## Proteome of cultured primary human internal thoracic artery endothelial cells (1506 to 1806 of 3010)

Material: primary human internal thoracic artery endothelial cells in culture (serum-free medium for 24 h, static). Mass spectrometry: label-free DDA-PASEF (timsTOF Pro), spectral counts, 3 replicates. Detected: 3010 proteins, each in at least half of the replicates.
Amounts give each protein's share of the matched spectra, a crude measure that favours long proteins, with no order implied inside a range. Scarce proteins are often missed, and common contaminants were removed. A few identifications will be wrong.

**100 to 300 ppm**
gene name	accession	description
ABI3	Q9P2A4	ABI gene family member 3
ACADSB	P45954	Short/branched chain specific acyl-CoA dehydrogenase, mitochondrial
ACAP2	Q15057	Arf-GAP with coiled-coil, ANK repeat and PH domain-containing protein 2
ACOX1	Q15067	Peroxisomal acyl-coenzyme A oxidase 1
ACTL6A	O96019	Actin-like protein 6A
ACYP1	P07311	Acylphosphatase-1
ADAM15	Q13444	Disintegrin and metalloproteinase domain-containing protein 15
ADIRF	Q15847	Adipogenesis regulatory factor
AFG3L2	Q9Y4W6	Mitochondrial inner membrane m-AAA protease component AFG3L2
AGFG1	P52594	Arf-GAP domain and FG repeat-containing protein 1
AHNAK2	Q8IVF2	Protein AHNAK2
ALAD	P13716	Delta-aminolevulinic acid dehydratase
ALDH1B1	P30837	Aldehyde dehydrogenase X, mitochondrial
ANGPT2	O15123	Angiopoietin-2
AP1B1	Q10567	AP-1 complex subunit beta-1
ARHGEF1	Q92888	Rho guanine nucleotide exchange factor 1
ARL8B	Q9NVJ2	ADP-ribosylation factor-like protein 8B
ARMT1	Q9H993	Damage-control phosphatase ARMT1
ATG7	O95352	Ubiquitin-like modifier-activating enzyme ATG7
ATP5ME	P56385	ATP synthase F(0) complex subunit e, mitochondrial
ATP5MF	P56134	ATP synthase F(0) complex subunit f, mitochondrial
ATP5MK	Q96IX5	ATP synthase F(0) complex subunit k, mitochondrial
ATP6V1F	Q16864	V-type proton ATPase subunit F
ATP6V1H	Q9UI12	V-type proton ATPase subunit H
ATXN2L	Q8WWM7	Ataxin-2-like protein
BAG6	P46379	Large proline-rich protein BAG6
BASP1	P80723	Brain acid soluble protein 1
BCS1L	Q9Y276	Mitochondrial chaperone BCS1
BOLA2	Q9H3K6	BolA-like protein 2
BROX	Q5VW32	BRO1 domain-containing protein BROX
BTF3L4	Q96K17	Transcription factor BTF3 homolog 4
C1QTNF5	Q9BXJ0	Complement C1q tumor necrosis factor-related protein 5
CAB39	Q9Y376	Calcium-binding protein 39
CASP7	P55210	Caspase-7
CAVIN3	Q969G5	Caveolae-associated protein 3
CELF1	Q92879	CUGBP Elav-like family member 1
CHID1	Q9BWS9	Chitinase domain-containing protein 1
CHMP6	Q96FZ7	Charged multivesicular body protein 6
CHORDC1	Q9UHD1	Cysteine and histidine-rich domain-containing protein 1
CLASP1	Q7Z460	CLIP-associating protein 1
COL4A1	P02462	Collagen alpha-1(IV) chain
COMMD3	Q9UBI1	COMM domain-containing protein 3
COPS7A	Q9UBW8	COP9 signalosome complex subunit 7a
COPS8	Q99627	COP9 signalosome complex subunit 8
COX5A	P20674	Cytochrome c oxidase subunit 5A, mitochondrial
CRAT	P43155	Carnitine O-acetyltransferase
CRTAP	O75718	Cartilage-associated protein
CSNK2A2	P19784	Casein kinase II subunit alpha'
CSTF1	Q05048	Cleavage stimulation factor subunit 1
CSTF3	Q12996	Cleavage stimulation factor subunit 3
CUL1	Q13616	Cullin-1
CUL3	Q13618	Cullin-3
CUL5	Q93034	Cullin-5
CYB5B	O43169	Cytochrome b5 type B
DAG1	Q14118	Dystroglycan 1
DARS2	Q6PI48	Aspartate--tRNA ligase, mitochondrial
DCPS	Q96C86	m7GpppX diphosphatase
DECR2	Q9NUI1	Peroxisomal 2,4-dienoyl-CoA reductase [(3E)-enoyl-CoA-producing]
DERA	Q9Y315	Deoxyribose-phosphate aldolase
DFFA	O00273	DNA fragmentation factor subunit alpha
DIABLO	Q9NR28	Diablo IAP-binding mitochondrial protein
DLAT	P10515	Dihydrolipoyllysine-residue acetyltransferase component of pyruvate dehydrogenase complex, mitochondrial
DNAJA2	O60884	DnaJ homolog subfamily A member 2
DNAJB1	P25685	DnaJ homolog subfamily B member 1
DNAJC13	O75165	DnaJ homolog subfamily C member 13
DPM1	O60762	Dolichol-phosphate mannosyltransferase subunit 1
DPP7	Q9UHL4	Dipeptidyl peptidase 2
DPP9	Q86TI2	Dipeptidyl peptidase 9
DRG1	Q9Y295	Developmentally-regulated GTP-binding protein 1
ECI1	P42126	Enoyl-CoA delta isomerase 1, mitochondrial
EIF3K	Q9UBQ5	Eukaryotic translation initiation factor 3 subunit K
EIF4A2	Q14240	Eukaryotic initiation factor 4A-II
ELOB	Q15370	Elongin-B
EMG1	Q92979	Ribosomal RNA small subunit methyltransferase NEP1
ENDOD1	O94919	Endonuclease domain-containing 1 protein
EOGT	Q5NDL2	EGF domain-specific O-linked N-acetylglucosamine transferase
EPB41L2	O43491	Band 4.1-like protein 2
EPN1	Q9Y6I3	Epsin-1
EPS15	P42566	Epidermal growth factor receptor substrate 15
ERMP1	Q7Z2K6	Endoplasmic reticulum metallopeptidase 1
EXOC5	O00471	Exocyst complex component 5
EXOSC9	Q06265	Exosome complex component RRP45
FAHD2A	Q96GK7	Oxaloacetate tautomerase FAHD2A, mitochondrial
FAM98A	Q8NCA5	Protein FAM98A
FERMT3	Q86UX7	Fermitin family homolog 3
FILIP1L	Q4L180	Filamin A-interacting protein 1-like
FKBP11	Q9NYL4	Peptidyl-prolyl cis-trans isomerase FKBP11
FLOT2	Q14254	Flotillin-2
FMNL3	Q8IVF7	Formin-like protein 3
FTL	P02792	Ferritin light chain
FUBP3	Q96I24	Far upstream element-binding protein 3
GALNT7	Q86SF2	N-acetylgalactosaminyltransferase 7
GAR1	Q9NY12	H/ACA ribonucleoprotein complex subunit 1
GATD1	Q8NB37	Glutamine amidotransferase-like class 1 domain-containing protein 1
GBP1	P32455	Guanylate-binding protein 1
GGCT	O75223	Gamma-glutamylcyclotransferase
GIT1	Q9Y2X7	ARF GTPase-activating protein GIT1
GIT2	Q14161	ARF GTPase-activating protein GIT2
GLRX	P35754	Glutaredoxin-1
GM2A	P17900	Ganglioside GM2 activator
GNA13	Q14344	Guanine nucleotide-binding protein subunit alpha-13
GNG12	Q9UBI6	Guanine nucleotide-binding protein G(I)/G(S)/G(O) subunit gamma-12
GOLGA3	Q08378	Golgin subfamily A member 3
GOLIM4	O00461	Golgi integral membrane protein 4
GRB2	P62993	Growth factor receptor-bound protein 2
GRWD1	Q9BQ67	Glutamate-rich WD repeat-containing protein 1
GSTZ1	O43708	Maleylacetoacetate isomerase
GYG1	P46976	Glycogenin-1
H2AZ1	P0C0S5	Histone H2A.Z
HGS	O14964	Hepatocyte growth factor-regulated tyrosine kinase substrate
HLA-C	P10321	HLA class I histocompatibility antigen, C alpha chain
HM13	Q8TCT9	Signal peptide peptidase
HPCAL1	P37235	Hippocalcin-like protein 1
HRAS	P01112	GTPase HRas
HS1BP3	Q53T59	HCLS1-binding protein 3
HSD17B2	P37059	17-beta-hydroxysteroid dehydrogenase type 2
HSDL2	Q6YN16	Hydroxysteroid dehydrogenase-like protein 2
HTRA2	O43464	Serine protease HTRA2, mitochondrial
HYAL2	Q12891	Hyaluronidase-2
IGLL5	B9A064	Immunoglobulin lambda-like polypeptide 5
IMPDH1	P20839	Inosine-5'-monophosphate dehydrogenase 1
JPT2	Q9H910	Jupiter microtubule associated homolog 2
KPNA2	P52292	Importin subunit alpha-1
LAMP2	P13473	Lysosome-associated membrane glycoprotein 2
LIMS3	P0CW19	LIM and senescent cell antigen-like-containing domain protein 3
LRRC40	Q9H9A6	Leucine-rich repeat-containing protein 40
LRSAM1	Q6UWE0	E3 ubiquitin-protein ligase LRSAM1
LSM12	Q3MHD2	Protein LSM12
LUC7L	Q9NQ29	Putative RNA-binding protein Luc7-like 1
LYN	P07948	Tyrosine-protein kinase Lyn
MAGOH	P61326	Protein mago nashi homolog
MAP4K4	O95819	Mitogen-activated protein kinase kinase kinase kinase 4
MAVS	Q7Z434	Mitochondrial antiviral-signaling protein
MBOAT7	Q96N66	Membrane-bound acylglycerophosphatidylinositol O-acyltransferase MBOAT7
MCCC2	Q9HCC0	Methylcrotonoyl-CoA carboxylase beta chain, mitochondrial
MCM3	P25205	DNA replication licensing factor MCM3
METAP2	P50579	Methionine aminopeptidase 2
MGLL	Q99685	Monoglyceride lipase
MGST1	P10620	Microsomal glutathione S-transferase 1
MLEC	Q14165	Malectin
MMP14	P50281	Matrix metalloproteinase-14
MPRIP	Q6WCQ1	Myosin phosphatase Rho-interacting protein
MRPL21	Q7Z2W9	Large ribosomal subunit protein bL21m
MRPL3	P09001	Large ribosomal subunit protein uL3m
MRPL44	Q9H9J2	Large ribosomal subunit protein mL44
MRPS22	P82650	Small ribosomal subunit protein mS22
MRPS23	Q9Y3D9	Small ribosomal subunit protein mS23
MTCH1	Q9NZJ7	Mitochondrial carrier homolog 1
MTX1	Q13505	Metaxin-1
MYCT1	Q8N699	Myc target protein 1
NAA50	Q9GZZ1	N-alpha-acetyltransferase 50
NCBP1	Q09161	Nuclear cap-binding protein subunit 1
NCOA5	Q9HCD5	Nuclear receptor coactivator 5
NDRG3	Q9UGV2	Protein NDRG3
NDRG4	Q9ULP0	Protein NDRG4
NDUFA12	Q9UI09	NADH dehydrogenase [ubiquinone] 1 alpha subcomplex subunit 12
NDUFB9	Q9Y6M9	NADH dehydrogenase [ubiquinone] 1 beta subcomplex subunit 9
NDUFS6	O75380	NADH dehydrogenase [ubiquinone] iron-sulfur protein 6, mitochondrial
NECAP2	Q9NVZ3	Adaptin ear-binding coat-associated protein 2
NEU1	Q99519	Sialidase-1
NFKB1	P19838	Nuclear factor NF-kappa-B p105 subunit
NID2	Q14112	Nidogen-2
NPEPL1	Q8NDH3	Probable aminopeptidase NPEPL1
NPLOC4	Q8TAT6	Nuclear protein localization protein 4 homolog
NPM3	O75607	Nucleoplasmin-3
NRP2	O60462	Neuropilin-2
NUDT2	P50583	Bis(5'-nucleosyl)-tetraphosphatase [asymmetrical]
NUP155	O75694	Nuclear pore complex protein Nup155
NUP214	P35658	Nuclear pore complex protein Nup214
NUP88	Q99567	Nuclear pore complex protein Nup88
NUTF2	P61970	Nuclear transport factor 2
NXN	Q6DKJ4	Nucleoredoxin
OSBPL9	Q96SU4	Oxysterol-binding protein-related protein 9
OSGEP	Q9NPF4	tRNA N6-adenosine threonylcarbamoyltransferase
PALLD	Q8WX93	Palladin
PALMD	Q9NP74	Palmdelphin
PAPSS1	O43252	Bifunctional 3'-phosphoadenosine 5'-phosphosulfate synthase 1
PARVA	Q9NVD7	Alpha-parvin
PBDC1	Q9BVG4	Protein PBDC1
PCCA	P05165	Propionyl-CoA carboxylase alpha chain, mitochondrial
PCCB	P05166	Propionyl-CoA carboxylase beta chain, mitochondrial
PCNP	Q8WW12	PEST proteolytic signal-containing nuclear protein
PDE2A	O00408	cGMP-dependent 3',5'-cyclic phosphodiesterase
PDLIM2	Q96JY6	PDZ and LIM domain protein 2
PDPR	Q8NCN5	Pyruvate dehydrogenase phosphatase regulatory subunit, mitochondrial
PEX14	O75381	Peroxisomal membrane protein PEX14
PGP	A6NDG6	Glycerol-3-phosphate phosphatase
PGRMC1	O00264	Membrane-associated progesterone receptor component 1
PHF5A	Q7RTV0	PHD finger-like domain-containing protein 5A
PICALM	Q13492	Phosphatidylinositol-binding clathrin assembly protein
PLAA	Q9Y263	Phospholipase A-2-activating protein
PLD3	Q8IV08	5'-3' exonuclease PLD3
PLIN2	Q99541	Perilipin-2
PLPBP	O94903	Pyridoxal phosphate homeostasis protein
PPA2	Q9H2U2	Inorganic pyrophosphatase 2, mitochondrial
PPID	Q08752	Peptidyl-prolyl cis-trans isomerase D
PPP1R12C	Q9BZL4	Protein phosphatase 1 regulatory subunit 12C
PPP1R13L	Q8WUF5	RelA-associated inhibitor
PPP1R2	P41236	Protein phosphatase inhibitor 2
PPP1R8	Q12972	Nuclear inhibitor of protein phosphatase 1
PRKCA	P17252	Protein kinase C alpha type
PROCR	Q9UNN8	Endothelial protein C receptor
PRPF31	Q8WWY3	U4/U6 small nuclear ribonucleoprotein Prp31
PRXL2B	Q8TBF2	Prostamide/prostaglandin F synthase
PSMG1	O95456	Proteasome assembly chaperone 1
PTBP3	O95758	Polypyrimidine tract-binding protein 3
PTPA	Q15257	Serine/threonine-protein phosphatase 2A activator
PTRHD1	Q6GMV3	Putative peptidyl-tRNA hydrolase PTRHD1
PYCR2	Q96C36	Pyrroline-5-carboxylate reductase 2
QDPR	P09417	Dihydropteridine reductase
RAB18	Q9NP72	Ras-related protein Rab-18
RAB21	Q9UL25	Ras-related protein Rab-21
RAB6A	P20340	Ras-related protein Rab-6A
RAB8A	P61006	Ras-related protein Rab-8A
RBM12	Q9NTZ6	RNA-binding protein 12
RBM25	P49756	RNA-binding protein 25
REEP5	Q00765	Receptor expression-enhancing protein 5
REXO2	Q9Y3B8	Oligoribonuclease, mitochondrial
RHOB	P62745	Rho-related GTP-binding protein RhoB
RNF213	Q63HN8	E3 ubiquitin-protein ligase RNF213
ROCK2	O75116	Rho-associated protein kinase 2
RP2	O75695	Protein XRP2
RPIA	P49247	Ribose-5-phosphate isomerase
RPL13A	P40429	Large ribosomal subunit protein uL13
RPL35	P42766	Large ribosomal subunit protein uL29
RPL35A	P18077	Large ribosomal subunit protein eL33
RPL36	Q9Y3U8	Large ribosomal subunit protein eL36
RPL37A	P61513	Large ribosomal subunit protein eL43
RPL38	P63173	Large ribosomal subunit protein eL38
RPS24	P62847	Small ribosomal subunit protein eS24
RPS26	P62854	Small ribosomal subunit protein eS26
RPS27L	Q71UM5	Ribosomal protein eS27-like
RRAS	P10301	Ras-related protein R-Ras
SAMM50	Q9Y512	Sorting and assembly machinery component 50 homolog
SCAMP3	O14828	Secretory carrier-associated membrane protein 3
SCRIB	Q14160	Protein scribble homolog
SDF2	Q99470	Stromal cell-derived factor 2
SDF2L1	Q9HCN8	Stromal cell-derived factor 2-like protein 1
SDF4	Q9BRK5	45 kDa calcium-binding protein
SEC22B	O75396	Vesicle-trafficking protein SEC22b
SEC24A	O95486	Protein transport protein Sec24A
SEC62	Q99442	Translocation protein SEC62
SEL1L	Q9UBV2	Protein sel-1 homolog 1
SERPINB1	P30740	Leukocyte elastase inhibitor
SF1	Q15637	Splicing factor 1
SH3GLB2	Q9NR46	Endophilin-B2
SLC29A1	Q99808	Equilibrative nucleoside transporter 1
SLC44A2	Q8IWA5	Choline transporter-like protein 2
SLIRP	Q9GZT3	SRA stem-loop-interacting RNA-binding protein, mitochondrial
SLK	Q9H2G2	STE20-like serine/threonine-protein kinase
SMARCC2	Q8TAQ2	SWI/SNF complex subunit SMARCC2
SMC1A	Q14683	Structural maintenance of chromosomes protein 1A
SNRPA	P09012	U1 small nuclear ribonucleoprotein A
SNRPE	P62304	Small nuclear ribonucleoprotein E
SPAG9	O60271	C-Jun-amino-terminal kinase-interacting protein 4
SPTLC1	O15269	Serine palmitoyltransferase 1
SQSTM1	Q13501	Sequestosome-1
SRP54	P61011	Signal recognition particle subunit SRP54
SRPX	P78539	Sushi repeat-containing protein SRPX
SRSF4	Q08170	Serine/arginine-rich splicing factor 4
STING1	Q86WV6	Stimulator of interferon genes protein
SUCLG2	Q96I99	Succinate--CoA ligase [GDP-forming] subunit beta, mitochondrial
SULT1A3	P0DMM9	Sulfotransferase 1A3
TCAF2	A6NFQ2	TRPM8 channel-associated factor 2
TCEA1	P23193	Transcription elongation factor A protein 1
TCERG1	O14776	Transcription elongation regulator 1
TECR	Q9NZ01	Very-long-chain enoyl-CoA reductase
TES	Q9UGI8	Testin
THOP1	P52888	Thimet oligopeptidase
THUMPD1	Q9NXG2	THUMP domain-containing protein 1
TIMP2	P16035	Metalloproteinase inhibitor 2
TMED2	Q15363	Transmembrane emp24 domain-containing protein 2
TMEM33	P57088	Transmembrane protein 33
TOMM22	Q9NS69	Mitochondrial import receptor subunit TOM22 homolog
TPM2	P07951	Tropomyosin beta chain
TRIM47	Q96LD4	E3 ubiquitin-protein ligase TRIM47
TRIP10	Q15642	Cdc42-interacting protein 4
TSFM	P43897	Elongation factor Ts, mitochondrial
TSPO	P30536	Translocator protein
TUBA1C	Q9BQE3	Tubulin alpha-1C chain
TUBA4A	P68366	Tubulin alpha-4A chain
TUBB2A	Q13885	Tubulin beta-2A chain
TXNDC17	Q9BRA2	Thioredoxin domain-containing protein 17
UBA3	Q8TBC4	NEDD8-activating enzyme E1 catalytic subunit
UBE2K	P61086	Ubiquitin-conjugating enzyme E2 K
UBE2M	P61081	NEDD8-conjugating enzyme Ubc12
UBE2Z	Q9H832	Ubiquitin-conjugating enzyme E2 Z
UMPS	P11172	Uridine 5'-monophosphate synthase
UQCRFS1	P47985	Cytochrome b-c1 complex subunit Rieske, mitochondrial
USP15	Q9Y4E8	Ubiquitin carboxyl-terminal hydrolase 15
VCAN	P13611	Versican core protein
VPS25	Q9BRG1	Vacuolar protein-sorting-associated protein 25
VTA1	Q9NP79	Vacuolar protein sorting-associated protein VTA1 homolog
WASF2	Q9Y6W5	Actin-binding protein WASF2
WASHC4	Q2M389	WASH complex subunit 4
WDFY1	Q8IWB7	WD repeat and FYVE domain-containing protein 1
WDR82	Q6UXN9	WD repeat-containing protein 82
XPO5	Q9HAV4	Exportin-5
XPOT	O43592	Exportin-T
XRN2	Q9H0D6	5'-3' exoribonuclease 2
ZW10	O43264	Centromere/kinetochore protein zw10 homolog